**HemK1 – HemK methyltransferase 1, isoform A, Drosophila melanogaster [Q9VMD3]**

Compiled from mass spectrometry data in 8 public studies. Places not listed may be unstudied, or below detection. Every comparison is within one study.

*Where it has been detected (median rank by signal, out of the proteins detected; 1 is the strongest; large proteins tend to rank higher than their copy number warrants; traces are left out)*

- testis [rank 1200 of 5700 (1 study)]
- head [rank 2000 of 5100 (2 studies, 1800 to 2100)]
- flight muscle [rank 1400 of 2200 (1 study)]
- prepupa [rank 3100 of 6900 (1 study)]
- larva [rank 3000 of 5100 (2 studies, 2500 to 3500)]

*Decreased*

- salm knockdown vs wild type — indirect flight muscles of adult Drosophila melanogaster — 1.9-fold (n=2)

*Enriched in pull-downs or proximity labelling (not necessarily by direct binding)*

- Sickie co-immunoprecipitation vs mCherry control — co-immunoprecipitates from Drosophila melanogaster tissue — quantified only in Sickie pull-down (n=3)

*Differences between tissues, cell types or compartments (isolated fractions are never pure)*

- jump muscle vs flight muscle — Drosophila melanogaster — 3.2-fold lower (n=2)